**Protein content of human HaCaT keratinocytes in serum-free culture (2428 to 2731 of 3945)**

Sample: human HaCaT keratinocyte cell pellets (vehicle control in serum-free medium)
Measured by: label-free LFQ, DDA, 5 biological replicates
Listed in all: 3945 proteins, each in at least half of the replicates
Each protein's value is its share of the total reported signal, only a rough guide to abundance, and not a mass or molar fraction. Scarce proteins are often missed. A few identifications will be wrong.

| symbol | protein | share (ppm) |
| --- | --- | --- |
| RTCA | RNA 3'-terminal phosphate cyclase | 16 |
| EEFSEC | Selenocysteine-specific elongation factor | 16 |
| CBX1 | Chromobox protein homolog 1 | 16 |
| LAMP2 | Lysosome-associated membrane glycoprotein 2 | 16 |
| TNFAIP2 | Tumor necrosis factor alpha-induced protein 2 | 16 |
| PCM1 | Pericentriolar material 1 protein | 16 |
| AHCYL1/AHCYL2 | S-adenosylhomocysteine hydrolase-like protein 1 | 16 |
| NSA2 | Ribosome biogenesis protein NSA2 homolog | 16 |
| PDCD6 | Programmed cell death protein 6 | 16 |
| PPP6C | Serine/threonine-protein phosphatase 6 catalytic subunit | 16 |
| AUH | Methylglutaconyl-CoA hydratase, mitochondrial | 16 |
| TUBB3 | Tubulin beta-3 chain | 16 |
| PPP3CA | Protein phosphatase 3 catalytic subunit alpha | 16 |
| TBCE | Tubulin-specific chaperone E | 16 |
| TBC1D2 | TBC1 domain family member 2A | 16 |
| CPSF2 | Cleavage and polyadenylation specificity factor subunit 2 | 16 |
| VPS13C | Intermembrane lipid transfer protein VPS13C | 16 |
| RPS27L | Ribosomal protein eS27-like | 16 |
| PWP1 | Periodic tryptophan protein 1 homolog | 16 |
| FCHO2 | F-BAR domain only protein 2 | 16 |
| MAP7D1 | MAP7 domain-containing protein 1 | 16 |
| ATAD1 | Outer mitochondrial transmembrane helix translocase | 16 |
| PSIP1 | PC4 and SFRS1-interacting protein | 16 |
| CCDC12 | Coiled-coil domain-containing protein 12 | 16 |
| ETFDH | Electron transfer flavoprotein-ubiquinone oxidoreductase, mitochondrial | 16 |
| USP15 | Ubiquitin carboxyl-terminal hydrolase 15 | 16 |
| USP47 | Ubiquitin carboxyl-terminal hydrolase 47 | 16 |
| PTGFRN | Prostaglandin F2 receptor negative regulator | 16 |
| PLOD1 | Procollagen-lysine,2-oxoglutarate 5-dioxygenase 1 | 15 |
| AK6 | Adenylate kinase isoenzyme 6 | 15 |
| EXOC6B | Exocyst complex component 6B | 15 |
| GMPPB | Mannose-1-phosphate guanylyltransferase catalytic subunit beta | 15 |
| LGALSL | Galectin-related protein | 15 |
| UQCC2 | Ubiquinol-cytochrome c reductase complex assembly factor 2 | 15 |
| PLEKHA7 | Pleckstrin homology domain-containing family A member 7 | 15 |
| VAV2 | Guanine nucleotide exchange factor VAV2 | 15 |
| YY1 | Transcriptional repressor protein YY1 | 15 |
| WASHC2A/WASHC2C | WASH complex subunit 2A | 15 |
| ARL1 | ADP-ribosylation factor-like protein 1 | 15 |
| TP53 | Cellular tumor antigen p53 | 15 |
| BAG5 | BAG family molecular chaperone regulator 5 | 15 |
| RDH13 | Retinol dehydrogenase 13 | 15 |
| NDUFB3 | NADH dehydrogenase [ubiquinone] 1 beta subcomplex subunit 3 | 15 |
| RIC8A | Chaperone Ric-8A | 15 |
| TAP1 | Antigen peptide transporter 1 | 15 |
| ABCD3 | ATP-binding cassette sub-family D member 3 | 15 |
| VPS25 | Vacuolar protein-sorting-associated protein 25 | 15 |
| SCAF11 | Protein SCAF11 | 15 |
| PSME3IP1 | PSME3-interacting protein | 15 |
| EXOC3 | Exocyst complex component 3 | 15 |
| FIS1 | Mitochondrial fission 1 protein | 15 |
| SH3YL1 | SH3 domain-containing YSC84-like protein 1 | 15 |
| PEX19 | Peroxisomal biogenesis factor 19 | 15 |
| GOPC | Golgi-associated PDZ and coiled-coil motif-containing protein | 15 |
| ISY1 | Pre-mRNA-splicing factor ISY1 homolog | 15 |
| BCR | Breakpoint cluster region protein | 15 |
| POLD2 | DNA polymerase delta subunit 2 | 15 |
| TMEM205 | Transmembrane protein 205 | 15 |
| RALB | Ras-related protein Ral-B | 15 |
| XPO5 | Exportin-5 | 15 |
| EIF2B2 | Translation initiation factor eIF2B subunit beta | 15 |
| ZC3H11A | Zinc finger CCCH domain-containing protein 11A | 15 |
| CCDC93 | Coiled-coil domain-containing protein 93 | 15 |
| DNAJC19 | Mitochondrial import inner membrane translocase subunit TIM14 | 15 |
| GATAD2A | Transcriptional repressor p66-alpha | 15 |
| POLR2C | DNA-directed RNA polymerase II subunit RPB3 | 15 |
| NUBP1 | Cytosolic Fe-S cluster assembly factor NUBP1 | 15 |
| PRKACA/PRKACB | cAMP-dependent protein kinase catalytic subunit alpha | 15 |
| PAPSS1 | Bifunctional 3'-phosphoadenosine 5'-phosphosulfate synthase 1 | 15 |
| SZRD1 | SUZ RNA-binding domain-containing | 15 |
| LRBA | Lipopolysaccharide-responsive and beige-like anchor protein | 15 |
| NUBP2 | Cytosolic Fe-S cluster assembly factor NUBP2 | 15 |
| PAXX | Protein PAXX | 15 |
| KRT72 | Keratin, type II cytoskeletal 72 | 15 |
| TIMM8A | Mitochondrial import inner membrane translocase subunit Tim8 A | 15 |
| CTBP2 | C-terminal-binding protein 2 | 14 |
| PUS7 | Pseudouridylate synthase 7 homolog | 14 |
| ZDHHC5 | Palmitoyltransferase ZDHHC5 | 14 |
| TERF2 | Telomeric repeat-binding factor 2 | 14 |
| SHC1 | SHC-transforming protein 1 | 14 |
| IKBKG | NF-kappa-B essential modulator | 14 |
| WDR55 | WD repeat-containing protein 55 | 14 |
| LANCL1 | Glutathione S-transferase LANCL1 | 14 |
| EXOC5 | Exocyst complex component 5 | 14 |
| NCK1 | SH2/SH3 adapter protein NCK1 | 14 |
| TRNT1 | CCA tRNA nucleotidyltransferase 1, mitochondrial | 14 |
| ERC1 | ELKS/Rab6-interacting/CAST family member 1 | 14 |
| PPP2R5E | Serine/threonine-protein phosphatase 2A 56 kDa regulatory subunit epsilon isoform | 14 |
| YTHDF2 | YTH domain-containing family protein 2 | 14 |
| GPD1L | Glycerol-3-phosphate dehydrogenase 1-like protein | 14 |
| ARHGAP23 | Rho GTPase-activating protein 23 | 14 |
| PTPN23 | Tyrosine-protein phosphatase non-receptor type 23 | 14 |
| ARFGEF1 | Brefeldin A-inhibited guanine nucleotide-exchange protein 1 | 14 |
| UROD | Uroporphyrinogen decarboxylase | 14 |
| PRR14L | Protein PRR14L | 14 |
| NEDD4 | E3 ubiquitin-protein ligase NEDD4 | 14 |
| MRPS27 | Small ribosomal subunit protein mS27 | 14 |
| RFC4 | Replication factor C subunit 4 | 14 |
| TRIM26 | Tripartite motif-containing protein 26 | 14 |
| ATRX | Transcriptional regulator ATRX | 14 |
| USP8 | Ubiquitin carboxyl-terminal hydrolase 8 | 14 |
| GYG1 | Glycogenin-1 | 14 |
| SCAMP2 | Secretory carrier-associated membrane protein 2 | 14 |
| SLURP2 | Secreted Ly-6/uPAR domain-containing protein 2 | 14 |
| WDR77 | Methylosome protein WDR77 | 14 |
| NCAPD2 | Condensin complex subunit 1 | 14 |
| MGMT | Methylated-DNA--protein-cysteine methyltransferase | 14 |
| LRRC57 | Leucine-rich repeat-containing protein 57 | 14 |
| RPRD1A | Regulation of nuclear pre-mRNA domain-containing protein 1A | 14 |
| MRPL51 | Large ribosomal subunit protein mL51 | 14 |
| DNAH9 | Dynein axonemal heavy chain 9 | 14 |
| NXN | Nucleoredoxin | 14 |
| RUNX1 | Runt-related transcription factor 1 | 14 |
| IMPA1 | Inositol monophosphatase 1 | 14 |
| CASP14 | Caspase-14 | 14 |
| SF3B4 | Splicing factor 3B subunit 4 | 14 |
| LRWD1 | Leucine-rich repeat and WD repeat-containing protein 1 | 14 |
| KDM2A | Lysine-specific demethylase 2A | 14 |
| MIA2/CTAGE1 | Melanoma inhibitory activity protein 2 | 14 |
| ZNF385A | Zinc finger protein 385A | 14 |
| ATP6V1G1 | V-type proton ATPase subunit G 1 | 14 |
| BPHL | Serine hydrolase BPHL | 14 |
| DNTTIP2 | Deoxynucleotidyltransferase terminal-interacting protein 2 | 14 |
| MOV10 | Helicase MOV-10 | 14 |
| MFAP1 | Microfibrillar-associated protein 1 | 14 |
| RPS6KA3 | Ribosomal protein S6 kinase alpha-3 | 14 |
| CYP51A1 | Lanosterol 14-alpha demethylase | 14 |
| EPS15L1 | Epidermal growth factor receptor substrate 15-like 1 | 14 |
| CHMP5 | Charged multivesicular body protein 5 | 14 |
| RPL37 | Large ribosomal subunit protein eL37 | 14 |
| SURF1 | Surfeit locus protein 1 | 14 |
| APOBEC3C | DNA dC->dU-editing enzyme APOBEC-3C | 14 |
| LAMA5 | Laminin subunit alpha-5 | 14 |
| FDFT1 | Squalene synthase | 14 |
| VPS11 | Vacuolar protein sorting-associated protein 11 homolog | 14 |
| DNAJA3 | DnaJ homolog subfamily A member 3, mitochondrial | 14 |
| C11orf98 | Uncharacterized protein C11orf98 | 14 |
| EPN1 | Epsin-1 | 13 |
| WDR36 | WD repeat-containing protein 36 | 13 |
| OXA1L | Mitochondrial inner membrane protein OXA1L | 13 |
| CYP4F12 | Cytochrome P450 4F12 | 13 |
| COPS7A | COP9 signalosome complex subunit 7a | 13 |
| CRYZL1 | Quinone oxidoreductase-like protein 1 | 13 |
| MTMR1 | Phosphatidylinositol-3-phosphate phosphatase MTMR1 | 13 |
| NHSL1 | NHS-like protein 1 | 13 |
| MRPL40 | Large ribosomal subunit protein mL40 | 13 |
| LAS1L | Ribosomal biogenesis protein LAS1L | 13 |
| CTPS2 | CTP synthase 2 | 13 |
| KIF23 | Kinesin-like protein KIF23 | 13 |
| UBQLN4 | Ubiquilin-4 | 13 |
| RTF2 | Replication termination factor 2 | 13 |
| NECAP2 | Adaptin ear-binding coat-associated protein 2 | 13 |
| EXOSC6 | Exosome complex component MTR3 | 13 |
| EMC8 | ER membrane protein complex subunit 8 | 13 |
| LAMC2 | Laminin subunit gamma-2 | 13 |
| MAP2K4 | Dual specificity mitogen-activated protein kinase kinase 4 | 13 |
| COX20 | Cytochrome c oxidase assembly protein COX20, mitochondrial | 13 |
| NELFB | Negative elongation factor B | 13 |
| RRP1 | Ribosomal RNA processing protein 1 homolog A | 13 |
| THOC1 | THO complex subunit 1 | 13 |
| MIPEP | Mitochondrial intermediate peptidase | 13 |
| TRIP12 | E3 ubiquitin-protein ligase TRIP12 | 13 |
| DGLUCY | D-glutamate cyclase, mitochondrial | 13 |
| THOC7 | THO complex subunit 7 | 13 |
| PARN | Poly(A)-specific ribonuclease PARN | 13 |
| WDR13 | WD repeat-containing protein 13 | 13 |
| GPX2 | Glutathione peroxidase 2 | 13 |
| NME3 | Nucleoside diphosphate kinase 3 | 13 |
| ZNRD2 | Protein ZNRD2 | 13 |
| FRG1 | Protein FRG1 | 13 |
| TSN | Translin | 13 |
| DPF2 | Zinc finger protein ubi-d4 | 13 |
| PTK2B | Protein-tyrosine kinase 2-beta | 13 |
| H0YC42 | Tumor protein D52 | 13 |
| NAXD | ATP-dependent (S)-NAD(P)H-hydrate dehydratase | 13 |
| GOLGA4 | Golgin subfamily A member 4 | 13 |
| DDX60 | Probable ATP-dependent RNA helicase DDX60 | 13 |
| OGT | UDP-N-acetylglucosamine--peptide N-acetylglucosaminyltransferase 110 kDa subunit | 13 |
| FOXK1 | Forkhead box protein K1 | 13 |
| PPP2R1B | Serine/threonine-protein phosphatase 2A 65 kDa regulatory subunit A beta isoform | 13 |
| NOP16 | Nucleolar protein 16 | 13 |
| ERI3 | ERI1 exoribonuclease 3 | 13 |
| BRCC3 | Lys-63-specific deubiquitinase BRCC36 | 13 |
| MICU2 | Calcium uptake protein 2, mitochondrial | 13 |
| GOLIM4 | Golgi integral membrane protein 4 | 13 |
| PPAN | Suppressor of SWI4 1 homolog | 13 |
| MBNL2 | Muscleblind-like protein 2 | 13 |
| CRNKL1 | Crooked neck-like protein 1 | 13 |
| PEF1 | Peflin | 13 |
| WDR44 | WD repeat-containing protein 44 | 13 |
| WDR3 | WD repeat-containing protein 3 | 13 |
| TRMT61A | tRNA (adenine(58)-N(1))-methyltransferase catalytic subunit TRMT61A | 13 |
| AGRN | Agrin | 13 |
| APOO | MICOS complex subunit MIC26 | 13 |
| POR | NADPH--cytochrome P450 reductase | 13 |
| GTF3C4 | General transcription factor 3C polypeptide 4 | 13 |
| PHLDA3 | Pleckstrin homology-like domain family A member 3 | 13 |
| ARID1A | AT-rich interactive domain-containing protein 1A | 13 |
| RAB3GAP2 | Rab3 GTPase-activating protein non-catalytic subunit | 13 |
| AUP1 | Lipid droplet-regulating VLDL assembly factor AUP1 | 13 |
| PSMG1 | Proteasome assembly chaperone 1 | 13 |
| DDX50 | ATP-dependent RNA helicase DDX50 | 12 |
| FXR2 | RNA-binding protein FXR2 | 12 |
| SYNE1 | Nesprin-1 | 12 |
| TIMM29 | Mitochondrial import inner membrane translocase subunit Tim29 | 12 |
| POLR1A | DNA-directed RNA polymerase I subunit RPA1 | 12 |
| MAVS | Mitochondrial antiviral-signaling protein | 12 |
| GOSR1 | Golgi SNAP receptor complex member 1 | 12 |
| PRCC | Proline-rich protein PRCC | 12 |
| RNASET2 | Ribonuclease T2 | 12 |
| LSR | Lipolysis-stimulated lipoprotein receptor | 12 |
| RBM27 | RNA-binding protein 27 | 12 |
| SCAMP3 | Secretory carrier-associated membrane protein 3 | 12 |
| AKAP8L | A-kinase anchor protein 8-like | 12 |
| GOLGA5 | Golgin subfamily A member 5 | 12 |
| PPP3R1 | Calcineurin subunit B type 1 | 12 |
| ARMC1 | Armadillo repeat-containing protein 1 | 12 |
| SLC27A2 | Long-chain fatty acid transport protein 2 | 12 |
| NDRG2 | Protein NDRG2 | 12 |
| RBMS1 | RNA-binding motif, single-stranded-interacting protein 1 | 12 |
| RAB22A | Ras-related protein Rab-22A | 12 |
| NUDT9 | ADP-ribose pyrophosphatase, mitochondrial | 12 |
| ESRP2 | Epithelial splicing regulatory protein 2 | 12 |
| CTSZ | Cathepsin Z | 12 |
| NOL3 | Nucleolar protein 3 | 12 |
| MRPL48 | Large ribosomal subunit protein mL48 | 12 |
| DCAF7 | DDB1- and CUL4-associated factor 7 | 12 |
| TGM1 | Protein-glutamine gamma-glutamyltransferase K | 12 |
| PAPOLA | Poly(A) polymerase alpha | 12 |
| VPS33B | Vacuolar protein sorting-associated protein 33B | 12 |
| DNAH10 | Dynein axonemal heavy chain 10 | 12 |
| TUBA1C | Tubulin alpha-1C chain | 12 |
| HIP1R | Huntingtin-interacting protein 1-related protein | 12 |
| KRR1 | KRR1 small subunit processome component homolog | 12 |
| GPRC5A | Retinoic acid-induced protein 3 | 12 |
| PPIL4 | Peptidyl-prolyl cis-trans isomerase-like 4 | 12 |
| PIP4K2C | Phosphatidylinositol 5-phosphate 4-kinase type-2 gamma | 12 |
| FOSL2 | Fos-related antigen 2 | 12 |
| PTPRK | Receptor-type tyrosine-protein phosphatase kappa | 12 |
| AGO2 | Protein argonaute-2 | 12 |
| TMEM41B | Transmembrane protein 41B | 12 |
| STT3A | Dolichyl-diphosphooligosaccharide--protein glycosyltransferase subunit STT3A | 12 |
| C9orf78 | Splicing factor C9orf78 | 12 |
| LACTB2 | Endoribonuclease LACTB2 | 12 |
| EXOSC5 | Exosome complex component RRP46 | 12 |
| RFC3 | Replication factor C subunit 3 | 12 |
| PCBD1 | Pterin-4-alpha-carbinolamine dehydratase | 12 |
| RPS6KA4 | Ribosomal protein S6 kinase alpha-4 | 12 |
| STRN | Striatin | 12 |
| RTN3 | Reticulon-3 | 12 |
| MRPS28 | Small ribosomal subunit protein bS1m | 12 |
| CNOT3 | CCR4-NOT transcription complex subunit 3 | 12 |
| PPP1R18 | Phostensin | 12 |
| MRPS10 | Small ribosomal subunit protein uS10m | 12 |
| STAT2 | Signal transducer and activator of transcription 2 | 12 |
| GFM2 | Ribosome-releasing factor 2, mitochondrial | 12 |
| HINT2 | Adenosine 5'-monophosphoramidase HINT2 | 12 |
| ERBB2 | Receptor tyrosine-protein kinase erbB-2 | 12 |
| RPUSD2 | Pseudouridylate synthase RPUSD2 | 12 |
| VPS36 | Vacuolar protein-sorting-associated protein 36 | 12 |
| CUL4A | Cullin-4A | 12 |
| RBM15 | RNA-binding protein 15 | 12 |
| MCFD2 | Multiple coagulation factor deficiency protein 2 | 12 |
| GYS1 | Glycogen [starch] synthase, muscle | 12 |
| WRNIP1 | ATPase WRNIP1 | 12 |
| RRP1B | Ribosomal RNA processing protein 1 homolog B | 12 |
| THOC6 | THO complex subunit 6 | 12 |
| EIF2B1 | Translation initiation factor eIF2B subunit alpha | 12 |
| GMPPA | Mannose-1-phosphate guanylyltransferase regulatory subunit alpha | 12 |
| DAB2IP | Disabled homolog 2-interacting protein | 12 |
| GTF2B | Transcription initiation factor IIB | 12 |
| CISD3 | CDGSH iron-sulfur domain-containing protein 3, mitochondrial | 12 |
| ZNF622 | Cytoplasmic 60S subunit biogenesis factor ZNF622 | 12 |
| SRP19 | Signal recognition particle 19 kDa protein | 12 |
| DUOXA1 | Dual oxidase maturation factor 1 | 12 |
| RB1 | Retinoblastoma-associated protein | 12 |
| YME1L1 | ATP-dependent zinc metalloprotease YME1L1 | 12 |
| PSMD8 | 26S proteasome non-ATPase regulatory subunit 8 | 12 |
| NEK7 | Serine/threonine-protein kinase Nek7 | 12 |
| BIN3 | Bridging integrator 3 | 11 |
| MRPL28 | Large ribosomal subunit protein bL28m | 11 |
| EEF1E1 | Eukaryotic translation elongation factor 1 epsilon-1 | 11 |
| OSBPL8 | Oxysterol-binding protein-related protein 8 | 11 |
| ZC3H18 | Zinc finger CCCH domain-containing protein 18 | 11 |
| CHMP4A | Charged multivesicular body protein 4a | 11 |
| SQLE | Squalene monooxygenase | 11 |
| HERC4 | Probable E3 ubiquitin-protein ligase HERC4 | 11 |
| RRM1 | Ribonucleoside-diphosphate reductase large subunit | 11 |
| PYCR2 | Pyrroline-5-carboxylate reductase 2 | 11 |
| ABCC1 | Multidrug resistance-associated protein 1 | 11 |
| KIF3B | Kinesin-like protein KIF3B | 11 |
| RAB13 | Ras-related protein Rab-13 | 11 |
| RCOR1 | REST corepressor 1 | 11 |
| POLE3 | DNA polymerase epsilon subunit 3 | 11 |
| GTF3C3 | General transcription factor 3C polypeptide 3 | 11 |
| MGME1 | Mitochondrial genome maintenance exonuclease 1 | 11 |
| FAT2 | Protocadherin Fat 2 | 11 |
| UPF2 | Regulator of nonsense transcripts 2 | 11 |
| BCKDHB | 2-oxoisovalerate dehydrogenase subunit beta, mitochondrial | 11 |
| MPG | DNA-3-methyladenine glycosylase | 11 |
| RSRC2 | Arginine/serine-rich coiled-coil protein 2 | 11 |
| PSMG3 | Proteasome assembly chaperone 3 | 11 |
| IFIT2 | Interferon-induced protein with tetratricopeptide repeats 2 | 11 |
| SYAP1 | Synapse-associated protein 1 | 11 |